**TG 16:0_37:2**

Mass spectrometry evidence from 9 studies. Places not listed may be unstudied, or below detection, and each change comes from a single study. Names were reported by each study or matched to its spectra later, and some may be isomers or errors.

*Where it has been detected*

blood plasma (Homo sapiens)	3 studies
blood serum (Homo sapiens)	1 study
umbilical cord blood plasma (Homo sapiens)	1 study
MCF-7 cells (Homo sapiens)	1 study
T-47D cells (Homo sapiens)	1 study
A549 cells (Homo sapiens)	1 study
bone marrow-derived macrophages (Mus musculus)	1 study
liver (Mus musculus)	1 study

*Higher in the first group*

acetylated LDL preload vs untreated — bone marrow-derived macrophages from male C57BL/6J mice — 6.5x (n=4)
TLR2 ligand (48 h) vs untreated — bone marrow-derived macrophages from male C57BL/6J mice — 2x (n=4)
TLR3 ligand (48 h) vs untreated — bone marrow-derived macrophages from male C57BL/6J mice — 18x (n=4)
TLR4 ligand (48 h) vs untreated — bone marrow-derived macrophages from male C57BL/6J mice — 29x (n=4); this study has 7 more such comparisons
TLR3 ligand (24 h) vs untreated — bone marrow-derived macrophages differentiated in culture from C57BL/6J mice — 2.8x (n=4)
TLR4 ligand (24 h) vs untreated — bone marrow-derived macrophages differentiated in culture from C57BL/6J mice — 2.2x (n=4)
TLR2 ligand (48 h) vs untreated — bone marrow-derived macrophages differentiated in culture from C57BL/6J mice — 2.9x (n=4)
TLR3 ligand (48 h) vs untreated — bone marrow-derived macrophages differentiated in culture from C57BL/6J mice — 12x (n=4); this study has 3 more such comparisons
TLR2 ligand (48 h) vs untreated, wild type — bone marrow-derived macrophages from C57BL/6J mice — 4.4x (n=4)
TLR3 ligand (48 h) vs untreated, wild type — bone marrow-derived macrophages from C57BL/6J mice — 9.4x (n=3)
TLR4 ligand (48 h) vs untreated, wild type — bone marrow-derived macrophages from C57BL/6J mice — 13x (n=4)
TLR2 ligand (48 h) vs untreated, TRIF knockout — bone marrow-derived macrophages from C57BL/6J mice — 3.4x (n=4); this study has 2 more such comparisons
TLR2 ligand (48 h) vs untreated — bone marrow-derived macrophages from C57BL/6J mice — 4.3x (n=4)
TLR3 ligand (48 h) vs untreated — bone marrow-derived macrophages from C57BL/6J mice — 26x (n=4)
TLR4 ligand (48 h) vs untreated — bone marrow-derived macrophages from C57BL/6J mice — 16x (n=4)
TLR7 ligand (48 h) vs untreated — bone marrow-derived macrophages from C57BL/6J mice — 17x (n=4); this study has 2 more such comparisons
interferon-gamma vs untreated — bone marrow-derived macrophages from C57BL/6J mice, wild-type — 3.3x (n=4)
TLR3 ligand vs untreated — bone marrow-derived macrophages from C57BL/6J mice, wild-type — 7.7x (n=4)
TLR4 ligand vs untreated — bone marrow-derived macrophages from C57BL/6J mice, wild-type — 6.3x (n=4)
TLR4 ligand plus interferon-gamma vs untreated — bone marrow-derived macrophages from C57BL/6J mice, wild-type — 7.6x (n=4); this study has 3 more such comparisons
giredestrant (1 nM, 7 days) vs DMSO — human MCF-7 breast cancer cells — 1.6x (n=4)
palbociclib (200 nM, 7 days) vs DMSO — human MCF-7 breast cancer cells — 1.9x (n=4)
giredestrant plus palbociclib (7 days) vs DMSO — human MCF-7 breast cancer cells — 3.4x (n=4)

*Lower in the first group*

giredestrant (1 nM, 7 days) vs DMSO — human T-47D breast cancer cells — 1.6x (n=4)
giredestrant plus palbociclib (7 days) vs DMSO — human T-47D breast cancer cells — 3.1x (n=4)